**Schizosaccharomyces pombe Glucose-6-phosphate isomerase (pgi1)**

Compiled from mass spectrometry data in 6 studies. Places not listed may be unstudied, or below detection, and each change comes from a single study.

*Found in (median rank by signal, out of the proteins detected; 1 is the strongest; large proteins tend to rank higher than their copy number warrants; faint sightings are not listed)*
• cultured cells	no. 40 of 1800 (4 studies, 30 to 52)

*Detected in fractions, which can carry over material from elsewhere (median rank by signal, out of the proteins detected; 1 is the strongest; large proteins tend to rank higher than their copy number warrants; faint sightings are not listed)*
• cultured cells, culture medium	no. 8 of 2800 (1 study)

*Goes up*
• phosphate-free medium for 8 h vs before starvation, in Schizosaccharomyces pombe whole-cell lysates: 1.6x
• phosphate-free medium for 12 h vs before starvation, in Schizosaccharomyces pombe whole-cell lysates: 1.6x
• phosphate-free medium for 24 h vs before starvation, in Schizosaccharomyces pombe whole-cell lysates: 1.6x